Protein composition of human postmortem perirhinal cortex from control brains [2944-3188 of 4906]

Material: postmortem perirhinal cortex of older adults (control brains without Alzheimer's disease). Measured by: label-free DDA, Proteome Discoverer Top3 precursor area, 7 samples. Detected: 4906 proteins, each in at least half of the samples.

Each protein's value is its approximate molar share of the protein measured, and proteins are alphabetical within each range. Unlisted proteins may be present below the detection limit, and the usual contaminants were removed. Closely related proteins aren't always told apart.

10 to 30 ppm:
* Alpha/beta hydrolase domain-containing protein 17B (ABHD17B) [Q5VST6]
* Tyrosine-protein kinase ABL2 (ABL2) [P42684]
* Actin-binding LIM protein 3 (ABLIM3) [O94929]
* Golgi resident protein GCP60 (ACBD3) [Q9H3P7]
* Apoptotic chromatin condensation inducer in the nucleus (ACIN1) [Q9UKV3]
* Acyl-coenzyme A thioesterase 2, mitochondrial (ACOT2) [P49753]
* Actin, alpha cardiac muscle 1 (ACTC1) [P68032]
* Cytosolic carboxypeptidase 1 (AGTPBP1) [Q9UPW5]
* Alsin (ALS2) [Q96Q42]
* Ankyrin-1 (ANK1) [P16157]
* Ankyrin repeat domain-containing protein 24 (ANKRD24) [Q8TF21]
* Ankyrin repeat domain-containing protein 29 (ANKRD29) [Q8N6D5]
* Ankyrin repeat domain-containing protein 40 (ANKRD40) [Q6AI12]
* AP-1 complex subunit beta-1 (AP1B1) [Q10567]
* Brefeldin A-inhibited guanine nucleotide-exchange protein 1 (ARFGEF1) [Q9Y6D6]
* Rho GTPase-activating protein 12 (ARHGAP12) [Q8IWW6]
* Rho GTPase-activating protein 39 (ARHGAP39) [Q9C0H5]
* E3 ubiquitin-protein ligase ARIH1 (ARIH1) [Q9Y4X5]
* Aspartyl/asparaginyl beta-hydroxylase (ASPH) [Q12797]
* Cysteine protease ATG4B (ATG4B) [Q9Y4P1]
* Renin receptor (ATP6AP2) [O75787]
* Attractin (ATRN) [O75882]
* Ataxin-2 (ATXN2) [Q99700]
* Branched-chain-amino-acid aminotransferase, mitochondrial (BCAT2) [O15382]
* Bcl-2-like protein 2 (BCL2L2) [Q92843]
* Bridge-like lipid transfer protein family member 1 (BLTP1) [Q2LD37]
* Golgi-resident adenosine 3',5'-bisphosphate 3'-phosphatase (BPNT2) [Q9NX62]
* Carbonic anhydrase-related protein 11 (CA11) [O75493]
* Carbonic anhydrase 4 (CA4) [P22748]
* Calcium-binding protein 1 (CABP1) [Q9NZU7]
* Caspase-3 (CASP3) [P42574]
* Calpastatin (CAST) [P20810]
* Mitochondrial potassium channel (CCDC51) [Q96ER9]
* Cadherin-11 (CDH11) [P55287]
* Cadherin-4 (CDH4) [P55283]
* CDK5 regulatory subunit-associated protein 3 (CDK5RAP3) [Q96JB5]
* Ceramide synthase 6 (CERS6) [Q6ZMG9]
* Complement factor B (CFB) [P00751]
* Chromogranin-A (CHGA) [P10645]
* Anamorsin (CIAPIN1) [Q6FI81]
* CLIP-associating protein 1 (CLASP1) [Q7Z460]
* H(+)/Cl(-) exchange transporter 3 (CLCN3) [P51790]
* H(+)/Cl(-) exchange transporter 7 (CLCN7) [P51798]
* Chloride intracellular channel protein 1 (CLIC1) [O00299]
* ATP-dependent clpX-like chaperone, mitochondrial (CLPX) [O76031]
* CKLF-like MARVEL transmembrane domain-containing protein 5 (CMTM5) [Q96DZ9]
* Collagen alpha-1(XIV) chain (COL14A1) [Q05707]
* Collagen alpha-1(XXI) chain (COL21A1) [Q96P44]
* Cleavage and polyadenylation specificity factor subunit 6 (CPSF6) [Q16630]
* Protein disulfide isomerase CRELD1 (CRELD1) [Q96HD1]
* Tyrosine-protein kinase CSK (CSK) [P41240]
* Casein kinase I isoform alpha (CSNK1A1) [P48729]
* Cystatin-B (CSTB) [P04080]
* Beta-catenin-like protein 1 (CTNNBL1) [Q8WYA6]
* Cullin-4A (CUL4A) [Q13619]
* Cytochrome b-245 chaperone 1 (CYBC1) [Q9BQA9]
* Cytochrome P450 4X1 (CYP4X1) [Q8N118]
* Cytohesin-3 (CYTH3) [O43739]
* Dystroglycan 1 (DAG1) [Q14118]
* Dolichyl-diphosphooligosaccharide--protein glycosyltransferase 48 kDa subunit (DDOST) [P39656]
* Epithelial discoidin domain-containing receptor 1 (DDR1) [Q08345]
* DENN domain-containing protein 4B (DENND4B) [O75064]
* DNA fragmentation factor subunit alpha (DFFA) [O00273]
* Deoxyguanosine kinase, mitochondrial (DGUOK) [Q16854]
* GTP-binding protein Di-Ras1 (DIRAS1) [O95057]
* Dystrophin (DMD) [P11532]
* Dolichol-phosphate mannosyltransferase subunit 3 (DPM3) [Q9P2X0]
* Desmoplakin (DSP) [P15924]
* EGF-containing fibulin-like extracellular matrix protein 1 (EFEMP1) [Q12805]
* Ephrin-B3 (EFNB3) [Q15768]
* Eukaryotic translation initiation factor 3 subunit M (EIF3M) [Q7L2H7]
* ER membrane protein complex subunit 8 (EMC8) [O43402]
* Ephrin type-B receptor 2 (EPHB2) [P29323]
* Endoplasmic reticulum aminopeptidase 1 (ERAP1) [Q9NZ08]
* Tissue factor (F3) [P13726]
* Protein FAM114A2 (FAM114A2) [Q9NRY5]
* Protein FAM162A (FAM162A) [Q96A26]
* F-box only protein 22 (FBXO22) [Q8NEZ5]
* FGFR1 oncogene partner 2 (FGFR1OP2) [Q9NVK5]
* FHF complex subunit HOOK interacting protein 2A (FHIP2A) [Q5W0V3]
* Peptidyl-prolyl cis-trans isomerase FKBP1B (FKBP1B) [P68106]
* Formin-binding protein 1 (FNBP1) [Q96RU3]
* Far upstream element-binding protein 3 (FUBP3) [Q96I24]
* UDP-glucose 4-epimerase (GALE) [Q14376]
* Guided entry of tail-anchored proteins factor 1 (GET1) [O00258]
* Glucose-fructose oxidoreductase domain-containing protein 1 (GFOD1) [Q9NXC2]
* Gamma-glutamylaminecyclotransferase (GGACT) [Q9BVM4]
* Mannose-1-phosphate guanylyltransferase regulatory subunit alpha (GMPPA) [Q96IJ6]
* GMP reductase 2 (GMPR2) [Q9P2T1]
* Golgi-associated PDZ and coiled-coil motif-containing protein (GOPC) [Q9HD26]
* Glutathione S-transferase Mu 5 (GSTM5) [P46439]
* Glutathione S-transferase theta-2B (GSTT2B) [P0CG30]
* Protein deacetylase HDAC6 (HDAC6) [Q9UBN7]
* Hydroxymethylglutaryl-CoA synthase, cytoplasmic (HMGCS1) [Q01581]
* Heterogeneous nuclear ribonucleoprotein A0 (HNRNPA0) [Q13151]
* Homer protein homolog 2 (HOMER2) [Q9NSB8]
* Huntingtin-interacting protein K (HYPK) [Q9NX55]
* Cation-independent mannose-6-phosphate receptor (IGF2R) [P11717]
* Immunoglobulin superfamily member 1 (IGSF1) [Q8N6C5]
* Inositol hexakisphosphate kinase 1 (IP6K1) [Q92551]
* IQ motif and SEC7 domain-containing protein 3 (IQSEC3) [Q9UPP2]
* Insulin receptor substrate 2 (IRS2) [Q9Y4H2]
* Iron-sulfur cluster assembly 2 homolog, mitochondrial (ISCA2) [Q86U28]
* Immunoglobulin superfamily containing leucine-rich repeat protein 2 (ISLR2) [Q6UXK2]
* Integrin alpha-M (ITGAM) [P11215]
* Integrin beta-1 (ITGB1) [P05556]
* Integrin beta-2 (ITGB2) [P05107]
* Inter-alpha-trypsin inhibitor heavy chain H5 (ITIH5) [Q86UX2]
* Protein jagunal homolog 1 (JAGN1) [Q8N5M9]
* Kalirin (KALRN) [O60229]
* Potassium voltage-gated channel subfamily A member 2 (KCNA2) [P16389]
* A-type voltage-gated potassium channel KCND3 (KCND3) [Q9UK17]
* ATP-sensitive inward rectifier potassium channel 10 (KCNJ10) [P78508]
* Uncharacterized protein KIAA0930 (KIAA0930) [Q6ICG6]
* UPF0606 protein KIAA1549 (KIAA1549) [Q9HCM3]
* Kelch-like protein 22 (KLHL22) [Q53GT1]
* Probable D-lactate dehydrogenase, mitochondrial (LDHD) [Q86WU2]
* LEM domain-containing protein 2 (LEMD2) [Q8NC56]
* Vesicular integral-membrane protein VIP36 (LMAN2) [Q12907]
* Leucine-rich repeat-containing protein 73 (LRRC73) [Q5JTD7]
* Protein LSM12 (LSM12) [Q3MHD2]
* Leucine zipper protein 1 (LUZP1) [Q86V48]
* LysM and putative peptidoglycan-binding domain-containing protein 2 (LYSMD2) [Q8IV50]
* ADP-ribose glycohydrolase MACROD2 (MACROD2) [A1Z1Q3]
* E3 ubiquitin-protein transferase MAEA (MAEA) [Q7L5Y9]
* Dual specificity mitogen-activated protein kinase kinase 7 (MAP2K7) [O14733]
* E3 ubiquitin-protein ligase MARCHF5 (MARCHF5) [Q9NX47]
* Myelin basic protein (MBP) [P02686]
* Major facilitator superfamily domain-containing protein 6 (MFSD6) [Q6ZSS7]
* Mitochondrial dynamics protein MIEF1 (MIEF1) [Q9NQG6]
* Target of rapamycin complex subunit LST8 (MLST8) [Q9BVC4]
* MAGUK p55 subfamily member 7 (MPP7) [Q5T2T1]
* Small ribosomal subunit protein uS11m (MRPS11) [P82912]
* Small ribosomal subunit protein mS40 (MRPS18B) [Q9Y676]
* Small ribosomal subunit protein mS22 (MRPS22) [P82650]
* Small ribosomal subunit protein mS27 (MRPS27) [Q92552]
* Metastasis-associated protein MTA1 (MTA1) [Q13330]
* Asparaginyl-tRNA synthetase (NARS2) [Q96I59]
* NADH dehydrogenase [ubiquinone] 1 alpha subcomplex assembly factor 3 (NDUFAF3) [Q9BU61]
* Peptide-N(4)-(N-acetyl-beta-glucosaminyl)asparagine amidase (NGLY1) [Q96IV0]
* Protein NipSnap homolog 3B (NIPSNAP3B) [Q9BS92]
* NmrA-like family domain-containing protein 1 (NMRAL1) [Q9HBL8]
* Nitric oxide synthase 1 (NOS1) [P29475]
* 5'-nucleotidase (NT5E) [P21589]
* Uridine diphosphate glucose pyrophosphatase NUDT14 (NUDT14) [O95848]
* Tudor-interacting repair regulator protein (NUDT16L1) [Q9BRJ7]
* Noelin-3 (OLFM3) [Q96PB7]
* Mitochondrial inner membrane protein OXA1L (OXA1L) [Q15070]
* Palladin (PALLD) [Q8WX93]
* Protocadherin-10 (PCDH10) [Q9P2E7]
* Neuroendocrine convertase 2 (PCSK2) [P16519]
* Programmed cell death protein 10 (PDCD10) [Q9BUL8]
* Dual specificity calcium/calmodulin-dependent 3',5'-cyclic nucleotide phosphodiesterase 1C (PDE1C) [Q14123]
* Protein pelota homolog (PELO) [Q9BRX2]
* PHD finger-like domain-containing protein 5A (PHF5A) [Q7RTV0]
* Pleckstrin homology-like domain family B member 1 (PHLDB1) [Q86UU1]
* Membrane-associated phosphatidylinositol transfer protein 1 (PITPNM1) [O00562]
* Calcium/calmodulin-dependent protein kinase type 1B (PNCK) [Q6P2M8]
* Pinin (PNN) [Q9H307]
* Peptidyl-prolyl cis-trans isomerase H (PPIH) [O43447]
* Protein phosphatase 1B (PPM1B) [O75688]
* Protein phosphatase 1 regulatory subunit 14C (PPP1R14C) [Q8TAE6]
* Protein phosphatase 1 regulatory subunit 1A (PPP1R1A) [Q13522]
* Serine/threonine-protein phosphatase 6 regulatory subunit 1 (PPP6R1) [Q9UPN7]
* 5'-AMP-activated protein kinase subunit gamma-1 (PRKAG1) [P54619]
* Protein kinase C iota type (PRKCI) [P41743]
* cGMP-dependent protein kinase 1 (PRKG1) [Q13976]
* E3 ubiquitin-protein ligase parkin (PRKN) [O60260]
* Exopolyphosphatase PRUNE1 (PRUNE1) [Q86TP1]
* Proteasome subunit beta type-9 (PSMB9) [P28065]
* Phosphoserine phosphatase (PSPH) [P78330]
* Polypyrimidine tract-binding protein 1 (PTBP1) [P26599]
* Polypyrimidine tract-binding protein 2 (PTBP2) [Q9UKA9]
* Phosphatidylglycerophosphatase and protein-tyrosine phosphatase 1 (PTPMT1) [Q8WUK0]
* Receptor-type tyrosine-protein phosphatase C (PTPRC) [P08575]
* Ras-related protein Rab-3D (RAB3D) [O95716]
* Rab5 GDP/GTP exchange factor (RABGEF1) [Q9UJ41]
* Ran-binding protein 6 (RANBP6) [O60518]
* Ras-specific guanine nucleotide-releasing factor 1 (RASGRF1) [Q13972]
* RNA-binding protein 12 (RBM12) [Q9NTZ6]
* RNA-binding protein 39 (RBM39) [Q14498]
* RNA binding motif protein, X-linked-like-1 (RBMXL1) [Q96E39]
* Regulator of G-protein signaling 14 (RGS14) [O43566]
* Mitochondrial Rho GTPase 2 (RHOT2) [Q8IXI1]
* Rho family-interacting cell polarization regulator 1 (RIPOR1) [Q6ZS17]
* RING-box protein 2 (RNF7) [Q9UBF6]
* Rho-associated protein kinase 1 (ROCK1) [Q13464]
* Large ribosomal subunit protein uL10 (RPLP0) [P05388]
* Ribosomal L1 domain-containing protein 1 (RSL1D1) [O76021]
* Sec1 family domain-containing protein 2 (SCFD2) [Q8WU76]
* Scinderin (SCIN) [Q9Y6U3]
* Sodium channel regulatory subunit beta-3 (SCN3B) [Q9NY72]
* Translocation protein SEC62 (SEC62) [Q99442]
* Actin-histidine N-methyltransferase (SETD3) [Q86TU7]
* SH3 and PX domain-containing protein 2A (SH3PXD2A) [Q5TCZ1]
* Solute carrier family 15 member 2 (SLC15A2) [Q16348]
* Mitochondrial glutathione transporter SLC25A40 (SLC25A40) [Q8TBP6]
* Solute carrier family 41 member 3 (SLC41A3) [Q96GZ6]
* Anion exchange protein 3 (SLC4A3) [P48751]
* Solute carrier family 7 member 14 (SLC7A14) [Q8TBB6]
* Small integral membrane protein 13 (SMIM13) [P0DJ93]
* Putative small nuclear ribonucleoprotein G-like protein 15 (SNRPGP15) [A8MWD9]
* Sorting nexin-18 (SNX18) [Q96RF0]
* Sorting nexin-7 (SNX7) [Q9UNH6]
* SPATS2-like protein (SPATS2L) [Q9NUQ6]
* Spondin-1 (SPON1) [Q9HCB6]
* Serine/arginine-rich splicing factor 5 (SRSF5) [Q13243]
* Translocon-associated protein subunit delta (SSR4) [P51571]
* STARD3 N-terminal-like protein (STARD3NL) [O95772]
* StAR-related lipid transfer protein 7, mitochondrial (STARD7) [Q9NQZ5]
* Signal transducer and activator of transcription 6 (STAT6) [P42226]
* Stathmin-4 (STMN4) [Q9H169]
* Syntaxin-8 (STX8) [Q9UNK0]
* Succinate--CoA ligase [GDP-forming] subunit beta, mitochondrial (SUCLG2) [Q96I99]
* ATP-dependent RNA helicase SUPV3L1, mitochondrial (SUPV3L1) [Q8IYB8]
* Surfeit locus protein 1 (SURF1) [Q15526]
* Synaptojanin-1 (SYNJ1) [O43426]
* Serine/threonine-protein kinase TAO2 (TAOK2) [Q9UL54]
* Threonine--tRNA ligase 2, cytoplasmic (TARS3) [A2RTX5]
* Tax1-binding protein 1 (TAX1BP1) [Q86VP1]
* T-complex protein 11-like protein 1 (TCP11L1) [Q9NUJ3]
* Tudor and KH domain-containing protein (TDRKH) [Q9Y2W6]
* Teneurin-4 (TENM4) [Q6N022]
* Alpha-globin transcription factor CP2 (TFCP2) [Q12800]
* Metalloproteinase inhibitor 3 (TIMP3) [P35625]
* Transmembrane 9 superfamily member 4 (TM9SF4) [Q92544]
* Calcium load-activated calcium channel (TMCO1) [Q9UM00]
* Transmembrane protein 121B (TMEM121B) [Q9BXQ6]
* Transmembrane protein 9B (TMEM9B) [Q9NQ34]
* Thioredoxin-related transmembrane protein 1 (TMX1) [Q9H3N1]
* Transportin-3 (TNPO3) [Q9Y5L0]
* Mitochondrial import receptor subunit TOM40B (TOMM40L) [Q969M1]
* E3 ubiquitin/ISG15 ligase TRIM25 (TRIM25) [Q14258]
* Tetratricopeptide repeat protein 9A (TTC9) [Q92623]
* Alpha-tocopherol transfer protein-like (TTPAL) [Q9BTX7]
* NEDD8-conjugating enzyme UBE2F (UBE2F) [Q969M7]
* Ubiquitin-protein ligase E3C (UBE3C) [Q15386]
* E3 ubiquitin-protein ligase UBR1 (UBR1) [Q8IWV7]
* E3 ubiquitin-protein ligase UBR3 (UBR3) [Q6ZT12]
* Uridine 5'-monophosphate synthase (UMPS) [P11172]
* Regulator of nonsense transcripts 2 (UPF2) [Q9HAU5]
* Vacuolar protein sorting-associated protein 26C (VPS26C) [O14972]
* Vacuolar protein sorting-associated protein 41 homolog (VPS41) [P49754]
* Vitronectin (VTN) [P04004]
* WD repeat-containing protein 81 (WDR81) [Q562E7]